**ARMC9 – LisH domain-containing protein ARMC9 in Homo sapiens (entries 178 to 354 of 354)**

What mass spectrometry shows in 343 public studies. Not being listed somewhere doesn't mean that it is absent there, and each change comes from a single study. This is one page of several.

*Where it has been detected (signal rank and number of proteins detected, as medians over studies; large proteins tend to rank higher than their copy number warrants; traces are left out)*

- DAOY cells  #4300 of 7000 (1 study)
- MCF-7 cells  #4400 of 7200 (11 studies, middle half 2800 to 4600)
- HPAC cells  #4000 of 6100 (1 study)
- OECM-1 cells  #4200 of 6700 (1 study)
- U2OS cells  #4600 of 8000 (4 studies, 3100 to 5900)
- liver sinusoidal endothelial cells  #4300 of 6800 (1 study)
- Merkel cell carcinoma xenograft tumor (Homo sapiens with Mus musculus)  #5400 of 11000 (1 study)
- differentiated neural progenitor cells  #4000 of 5900 (1 study)
- iPSC-derived cardiomyocytes  #4200 of 6500 (3 studies, 3400 to 5200)
- MD55A3 cells  #4600 of 7700 (1 study)
- MFM223 and MDA-MB-231 cells  #4400 of 6900 (1 study)
- JHOC-5 cells  #4400 of 6900 (2 studies, 2900 to 5900)
- BE(2)-C cells  #4600 of 7400 (1 study)
- A431 cells  #4800 of 7900 (1 study)
- NCI-H1568 cells  #4600 of 7200 (1 study)
- induced neurons  #4700 of 7600 (3 studies, 4300 to 5300)
- RCC4 cells  #4300 of 6300 (1 study)
- SNU-C5 cells (Homo sapiens with Escherichia coli)  #5200 of 9100 (1 study)
- SK-MEL-147 cells  #4900 of 8000 (1 study)
- SNU-C5 cells  #4900 of 8000 (1 study)
- Jurkat cells  #4900 of 7700 (5 studies, 4000 to 5000)
- Hep3B2.1-7 cells  #4500 of 6600 (1 study)
- HT-29 cells  #5300 of 9100 (3 studies, 4400 to 5800)
- KYSE-270 cells  #5100 of 8300 (1 study)
- MCF7 and T47D cells  #4800 of 7400 (1 study)
- A549 cells (Homo sapiens with Influenza A virus)  #5300 of 8800 (2 studies, 4800 to 5700)
- EBC-1 cells  #4800 of 7100 (1 study)
- Ishikawa cells  #4700 of 6800 (1 study)
- medulloblastoma  #5000 of 7700 (2 studies, 4800 to 5200)
- HMy2.C1R cells  #5100 of 7700 (1 study)
- ovarian tumor  #5100 of 7700 (2 studies, 4400 to 5900)
- medulloblastoma tumor  #5300 of 8300 (1 study)
- HaCaT cells  #5400 of 8400 (3 studies, 3100 to 5900)
- pancreatic tumor  #5400 of 8200 (2 studies, 4600 to 6200)
- Flp-In 293 cells  #5200 of 7700 (1 study)
- LS180 cells  #6300 of 11000 (1 study)
- LPS141 cells  #5500 of 8200 (1 study)
- prostate cancer cells  #6000 of 9600 (1 study)
- NCI-H2030 cells  #5500 of 7900 (1 study)
- cultured cancer cells  #5700 of 8300 (1 study)
- prefrontal cortex  #5900 of 8500 (1 study)

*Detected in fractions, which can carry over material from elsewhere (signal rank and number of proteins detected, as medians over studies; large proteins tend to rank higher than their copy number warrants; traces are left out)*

- brain white matter, myelin  #480 of 4600 (1 study)
- foreskin fibroblasts, cytoplasm  #1200 of 5900 (1 study)
- metastatic melanoma tissue, extracellular vesicles  #1400 of 6000 (1 study)
- engineered vascular tissue, soluble extract  #1600 of 8100 (1 study)
- fibroblasts, cytosol  #1500 of 6100 (1 study)
- IMR-90 cells, insoluble fraction  #1600 of 7300 (1 study)
- fibroblasts, cytosol (Homo sapiens with Murine respirovirus)  #1500 of 5900 (1 study)
- engineered vascular tissue, ECM-enriched extract (guanidine)  #1800 of 7800 (1 study)

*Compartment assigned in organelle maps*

- cytosol  HEK293 cells, CFBE41o- cells
- cytosol, including cytoskeleton  MCF7 cells, NCI-H322 cells

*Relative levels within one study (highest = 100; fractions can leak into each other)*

- skin cancer cell lines 100, soft tissue cancer cell lines 98, autonomic ganglia cancer cell lines 83, pleura cancer cell lines 61, down to haematopoietic and lymphoid cancer cell lines 23
- MCF7 cells 100, BT-549 cells 85, SK-BR-3 cells 84, HCC1569 cells 62, down to HCC1187 cells 40
- MDA-MB-157 cells 100, CAL-51 cells 96, MCF7 cells 86, HCC1419 cells 78, down to BT-20 cells 41
- MDA-MB-231 cells 100, SUM185PE cells 79, BT-549 cells 74, HCC2157 cells 56, down to HCC1599 cells 40
- hepatic stellate cells 100, liver sinusoidal endothelial cells 7
- foreskin fibroblasts 100, embryoid bodies 17, induced pluripotent stem cells 17
- foreskin fibroblasts 100, embryoid bodies 44, embryonic stem cells 44
- foreskin fibroblasts 100, embryonic stem cells 39, embryoid bodies 36
- SH-4 cells 100, RPMI-7951 cells 36, G-361 cells 35, SK-MEL-3 cells 17, down to A375 cells 9
- Jurkat cells 100, A3 cells 97, CCRF-SB cells 96, COG-LL-356h cells 85, down to HPB-ALL cells 18
- COR-L24 cells 100, KYSE-270 cells 50, TT cells 4, SU.86.86 cells 3
- foreskin fibroblasts 100, embryonic stem cells 25, 2102Ep cells 21
- SK-N-AS cells 100, HEK293T cells 16, Jurkat cells 14, CAL-33 cells 13
- RPE1 cells 100, HEK293T cells 28, U2OS cells 19, HCT116 cells 14
- SK-MEL-2 cells 100, NCI-H1975 cells 24, BLM cells 22, MCF7 cells 21, down to NCI-H2030 cells 11
- A2780 cells 100, JHOC-5 cells 8, SK-OV-3 cells 6, KURAMOCHI cells 6, down to IGROV1 cells 2
- fractions of neural stem cells: cytosol 100, whole 97, nucleus 30

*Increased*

- 6 Gy irradiation (48 h) vs untreated, in PBRM1 knockout cells, in human 1BR3-hTERT immortalized fibroblasts: 2.5× (n=2)
- thalidomide-degrader-resistant vs parental, in human A1847 ovarian cancer cells: quantified only in Thal-resistant (n=4)
- osteogenic induction for 14 days vs growth medium (day 0), mock control cells, in human ASC/TERT1 adipose-derived mesenchymal stem cells carrying an empty vector: 1.6× (n=3)
- EBV infection (4 days) vs uninfected, in primary B cells isolated from human peripheral blood and cultured: 2.5× (n=3)
- EBV infection (7 days) vs uninfected, in primary B cells isolated from human peripheral blood and cultured: 3.4× (n=3)
- EBV infection (14 days) vs uninfected, in primary B cells isolated from human peripheral blood and cultured: 3.6× (n=3)
- EBV infection (28 days) vs uninfected, in primary B cells isolated from human peripheral blood and cultured: 3.9× (n=3)
- triple-negative breast tumor vs matched adjacent non-tumor tissue, in surgically resected breast tissue from patients with triple-negative breast cancer: 2.7× (n=9)
- SARS-CoV-2 infection (24 h) vs mock, in human Calu-3 cells: 1.5× (n=3)
- 5 µM FRB44 vs untreated, in patient-derived GNS166 glioma stem cells cultured as adherent neural stem cell cultures: 1.8× (n=4)
- 5 µM FRB56 vs untreated, in patient-derived GNS166 glioma stem cells cultured as adherent neural stem cell cultures: 1.8× (n=4)
- gefitinib-resistant HCC827/GR vs parental HCC827, in human HCC827 lung adenocarcinoma cells: 2.1× (n=3)
- ATP5F1B knockout vs wild type, in human HEK293 cells: 1.7× (n=3)
- chronic heat stress 39 °C for 4 days vs 37 °C, wild type, in human HEK293T cells: 1.7× (n=3)
- chronic heat stress 39 °C for 4 days vs 37 °C, Hsp90α knockout, in human HEK293T cells: 1.7× (n=3)
- chronic heat stress 39 °C for 4 days vs 37 °C, Hsp90β knockout, in human HEK293T cells: 1.5× (n=3)
- miR-34a vs negative control siRNA, in human HEK293T cells: 1.4× (n=5)
- abasic-modified miR-34a vs negative control siRNA, in human HEK293T cells: 1.4× (n=5)
- ionizing radiation-induced senescence vs proliferating cells, in human hTERT RPE-1 retinal pigment epithelial cells: 1.5× (n=4)
- replicative senescent vs proliferative, in NP-40-soluble fraction of human IMR90 lung fibroblasts: 1.5× (n=4)
- replicative senescent vs proliferative, both ATP-supplemented, in NP-40-soluble fraction of human IMR90 lung fibroblasts: 1.5× (n=4)
- serum starvation (0.01% FBS, 1 day) vs complete medium, in proliferative early-passage human IMR90 lung fibroblasts: 1.9× (n=3)
- imatinib-resistant ImR vs parental K562, both drug-free, in human K562 chronic myeloid leukemia cells and their imatinib-resistant derivative ImR: 1.6× (n=4)
- differentiation day 1 (24 h) vs proliferating myoblasts (day -1), in immortalized human KM155C25 skeletal muscle satellite cells: 1.5× (n=3)
- differentiation day 2 (48 h) vs proliferating myoblasts (day -1), in immortalized human KM155C25 skeletal muscle satellite cells: 1.5× (n=3)
- differentiation day 3 (72 h) vs proliferating myoblasts (day -1), in immortalized human KM155C25 skeletal muscle satellite cells: 1.3× (n=3)
- differentiation day 4 (96 h) vs proliferating myoblasts (day -1), in immortalized human KM155C25 skeletal muscle satellite cells: 1.5× (n=3)
- autoimmune hepatitis vs metabolic dysfunction-associated steatotic liver disease, in liver tissue of adults: 2× (n=15)
- palbociclib (7 days) vs DMSO, in serum-containing medium, in human MDA-MB-231 breast cancer cells: 1.7× (n=2)
- palbociclib (7 days) vs DMSO, serum-free medium for the last 24 h, in human MDA-MB-231 breast cancer cells: 1.7× (n=3)
- radioresistant vs parental (radiosensitive), in human MDA-MB-231 triple-negative breast cancer cells: 2.2× (n=3)
- EZH2 inhibitor vs DMSO, in human OCI-Ly18 diffuse large B cell lymphoma cells: 1.6× (n=4)
- DOT1L inhibitor plus EZH2 inhibitor vs DMSO, in human OCI-Ly18 diffuse large B cell lymphoma cells: 1.8× (n=4)
- wheldone (1 µM, 24 h) vs DMSO, in human OV231 ovarian cancer cells: 1.5× (n=3)
- RMC-7977 (168 h) vs DMSO, in human PANC-1 pancreatic cancer cells: 1.7× (n=3)
- PC3 prostate cancer cells vs benign RWPE-1 cells, both in MEM, in human PC3 prostate cancer cells vs human RWPE-1 benign prostate epithelial cells: 4.5× (n=3)
- palbociclib alone (enlarged) vs palbociclib plus Torin1 for 6 days, in human RPE1 cells arrested in G1 with palbociclib: 1.9× (n=3)
- enlarged cells vs contact-inhibited cells, both in palbociclib for 6 days, in human RPE1 cells arrested in G1 with palbociclib: 1.8× (n=3)
- 10 µM TBBPA vs DMSO (8 days), in in vitro differentiated human SGBS adipocytes: 2.1× (n=4)
- retinoic acid (7 days) vs vehicle, in human SH-SY5Y neuroblastoma cells: quantified only in RA 7 d (n=3)
- FT671 vs DMSO, undifferentiated, in human SH-SY5Y neuroblastoma cells: 1.8× (n=3)
- retinoic acid in 10% FBS for 6 days vs undifferentiated, in human SH-SY5Y neuroblastoma cells: 1.7× (n=3)
- retinoic acid then retinoic acid plus TPA in 10% FBS for 6 days vs undifferentiated, in human SH-SY5Y neuroblastoma cells: 2.5× (n=3)
- retinoic acid then retinoic acid plus TPA in 3% FBS for 6 days vs undifferentiated, in human SH-SY5Y neuroblastoma cells: 1.6× (n=3)
- differentiation for 10 days vs undifferentiated, wild type, in human SH-SY5Y neuroblastoma cells: 1.9× (n=3)

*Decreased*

- CR-1-31-B (10 nM, 36 h) vs DMSO, in human A375 melanoma cells: 1.6× (n=4)
- CR-1-31-B (10 nM, 36 h) vs DMSO, in BRAF-inhibitor-resistant human A375R melanoma cells selected with PLX4032: 1.7× (n=4)
- interferon gamma vs untreated, in cultured human brain endothelial cells: 1.7× (n=3)
- SARS-CoV-2 infection vs mock, both vehicle-treated, in primary normal human bronchial epithelial cells (NHBE) grown in culture: 1.6× (n=6)
- 20 µM E2 vs untreated, in human BT474 breast cancer cells: 1.9× (n=4)
- cortical organoids (IDMA medium) vs undifferentiated iPSCs, in 10-week cortical organoids differentiated from human induced pluripotent stem cells vs human induced pluripotent stem cells (UCLiOO017-A-1 line): 2.5× (n=3)
- cortical organoids (BrainPhys medium) vs undifferentiated iPSCs, in 10-week cortical organoids differentiated from human induced pluripotent stem cells vs human induced pluripotent stem cells (UCLiOO017-A-1 line): 3.4× (n=3)
- Plasmax vs DMEM culture medium, in human CRL-1620 brain cancer cells: quantified only in DMEM (n=3)
- Plasmax vs EMEM culture medium, in human CRL-1620 brain cancer cells: quantified only in EMEM (n=3)
- doxycycline-induced anti-PRSS35 shRNA vs anti-PRSS35 shRNA without doxycycline (DMSO), in extracellular matrix purified from cultured human dermal fibroblasts with inducible shRNA, treated with sorbitol: 2.4× (n=3)
- conversion into adipocyte-like cells vs non-converted fibroblasts, in normal human dermal fibroblasts cultured in vitro: 3.2× (n=6)
- rosiglitazone vs solvent control, in adipocytes differentiated in culture from stromal vascular fraction cells of human subcutaneous adipose tissue: 3.5× (n=7)
- CB039 (24 h) vs DMSO, in human HCT-116 colon cancer cells: 1.6× (n=4)
- auxin-induced UPF1 depletion (24 h) vs DMSO, in human HCT116 cells with auxin-inducible degron-tagged UPF1: 1.5× (n=4)
- hypoxia (1% O2, 1 week) vs normoxia (21% O2), in human HEK293 wild-type cells: 1.8× (n=3)
- HCMV infection (48 h) vs mock, in wild-type cells, in human HFF-1 foreskin fibroblasts: 3.9× (n=4)
- HCMV infection (72 h) vs mock, in wild-type cells, in human HFF-1 foreskin fibroblasts: 5.7× (n=4)
- HCMV infection (48 h) vs mock, in ZAP knockout cells, in human HFF-1 foreskin fibroblasts: 4.6× (n=4)
- HCMV infection (72 h) vs mock, in ZAP knockout cells, in human HFF-1 foreskin fibroblasts: 7× (n=4)
- MVA infection (12 h) vs mock-infected, in human HFFF-TERT telomerase-immortalised foreskin fibroblasts: 1.3× (n=2)
- interferon gamma vs untreated, in cultured human umbilical vein endothelial cells: 1.7× (n=3)
- day 1 vs day 0 of neuronal differentiation, in H9 human embryonic stem cells differentiating into induced neurons by NGN2 induction: 1.8× (n=2)
- day 2 vs day 0 of neuronal differentiation, in H9 human embryonic stem cells differentiating into induced neurons by NGN2 induction: 2.5× (n=2)
- day 4 vs day 0 of neuronal differentiation, in H9 human embryonic stem cells differentiating into induced neurons by NGN2 induction: 1.9× (n=2)
- day 6 vs day 0 of neuronal differentiation, in H9 human embryonic stem cells differentiating into induced neurons by NGN2 induction: 1.7× (n=2); this study has 3 more such comparisons
- iPSC 201B7 vs parental dermal fibroblasts, in human induced pluripotent stem cells 201B7 vs human dermal fibroblasts HDF1388 in culture: 1.7× (n=3)
- day 17 of differentiation vs day 0, in human induced pluripotent stem cells differentiated into keratinocytes in culture: 1.7× (n=5)
- day 3 of neuronal differentiation vs undifferentiated iPSCs, in human KOLF2.1J iPSCs differentiated into neurons in culture: 2.3× (n=5)
- day 7 of neuronal differentiation vs undifferentiated iPSCs, in human KOLF2.1J iPSCs differentiated into neurons in culture: 2.2× (n=5)
- day 1 vs day 0 of doxycycline-induced NGN3 differentiation, in human NGN3-inducible iPSC-derived neurons (NGN3m line) differentiated in culture: 1.8× (n=3)
- day 3 vs day 0 of doxycycline-induced NGN3 differentiation, in human NGN3-inducible iPSC-derived neurons (NGN3m line) differentiated in culture: 2.3× (n=3)
- day 5 vs day 0 of doxycycline-induced NGN3 differentiation, in human NGN3-inducible iPSC-derived neurons (NGN3m line) differentiated in culture: 1.9× (n=3)
- day 4 of differentiation vs day 0 iPSCs, in human Ff-I01 iPSCs differentiated into hepatocyte-like cells in 2D culture: 1.8× (n=2)
- day 7 of differentiation vs day 0 iPSCs, in human Ff-I01 iPSCs differentiated into hepatocyte-like cells in 2D culture: 2.8× (n=3)
- day 9 of differentiation vs day 0 iPSCs, in human Ff-I01 iPSCs differentiated into hepatocyte-like cells in 2D culture: 1.8× (n=3)
- day 11 of differentiation vs day 0 iPSCs, in human Ff-I01 iPSCs differentiated into hepatocyte-like cells in 2D culture: 2.5× (n=3); this study has 3 more such comparisons
- apical-out suspension culture vs Matrigel culture, both in differentiation medium for 6 days, in human jejunal enteroids derived from adult stem cells: quantified only in Matrigel enteroids (n=4)
- chronic BRAF-inhibitor resistant vs parental, both DMSO-treated, in human K029A melanoma cells: 1.9× (n=3)
- co-culture with neural progenitor cells vs spheroids alone, in human MCF-7 breast cancer cells FACS-sorted from 3D spheroids: 1.6× (n=4)
- tamoxifen-resistant (TAMR) vs parental, both serum-starved and unstimulated, in human MCF7 breast cancer cells: 5.1× (n=3)
- tamoxifen-resistant (TAMR) cells with 4-hydroxytamoxifen vs parental cells in normal medium, in human MCF7 breast cancer cells: 3.9× (n=3)
- IGF1 supplementation vs none, day 3 of differentiation, in primary human myotubes differentiated in culture from skeletal muscle myoblasts in serum-free medium: 2.6× (n=4)
- day 59 duct-like organoids vs day 13 pancreatic progenitors, in pancreatic cells differentiated in vitro from human embryonic stem cell line HUES8: 1.6× (n=3)
- long-term zinc treatment vs untreated, in human PC-3 prostate cancer cells: 1.7× (n=3)
- compound T (48 h) vs DMSO, in human PC3 cells: 1.5× (n=3)
- KSFM vs MEM culture medium in RWPE-1 cells, in human RWPE-1 benign prostate epithelial cells: 1.7× (n=3)
- rosiglitazone vs DMSO (8 days), in in vitro differentiated human SGBS adipocytes: 1.7× (n=3)
- day 60 vs day 40, in intact dorsal forebrain-enriched telencephalic organoids grown from human H9 embryonic stem cells: 1.3× (n=3)
- M2-like polarization (IL-4 + IL-13) vs M0 macrophages, in PMA-differentiated human THP-1 macrophages: 1.9× (n=3)

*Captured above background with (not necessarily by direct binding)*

- wild-type ZFP36L1-APEX2 pull-down vs GFP-APEX2 control, in streptavidin pull-downs of APEX2-labelled proteins from human HEK293T cells expressing APEX2 fusion constructs: 4.4× (n=3)
- IFNAR2-TurboID vs Lyn11-GFP-TurboID, no IFN-α2, in streptavidin pull-downs of biotinylated proteins from human MRC-5/hTERT lung fibroblasts expressing TurboID fusions: 8.6× (n=3)
- 3D spheres enriched for cancer stem cells vs adherent 2D culture, in primary high-grade serous ovarian cancer cells derived from patient ascites and cultured ex vivo: 3.8× (n=10)

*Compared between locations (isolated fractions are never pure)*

- cancer-associated fibroblasts vs cancer cell lines, in Homo sapiens: 5.8× higher (n=3)
- embryonic stem cells vs foreskin fibroblasts, in Homo sapiens: 3.8× lower (n=3)
- FOXJ1-positive vs FOXJ1-negative epithelium, in laser-microdissected epithelial cells from human fallopian tube lesions and high-grade serous carcinoma: 1.8× higher (n=25)
- fibroblasts vs iPSCs, in Homo sapiens: 5.9× higher (n=3)
- foreskin fibroblasts vs H9 embryonic stem cells, in Homo sapiens: 2.3× higher (n=3)
- foreskin fibroblasts vs HS980 embryonic stem cells, in Homo sapiens: 2.6× higher (n=3)
- nuclear vs cytoplasmic fraction, mock-infected, in Homo sapiens foreskin fibroblasts: 3.7× lower (n=3)
- hepatic stellate cells vs hepatocytes, in Homo sapiens: quantified only in Stellate cells (n=3)
- nucleus vs whole cell input, in human neural stem cells: 2.9× lower (n=4)
- nucleus vs cytosol, in human neural stem cells: 3.3× lower (n=4)

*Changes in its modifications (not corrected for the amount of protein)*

- T631 phosphorylation (Q7Z3E5): 10% serum (10 min) vs untreated, in human cardiac myocytes (HCM) in culture: 4.3× lower (n=4)
- T655 phosphorylation (Q7Z3E5): DYRK1B-SFB overexpression (doxycycline, 36 h) vs DYRK1B control line, in human RPE1 epithelial cells: 1.3× higher (n=2)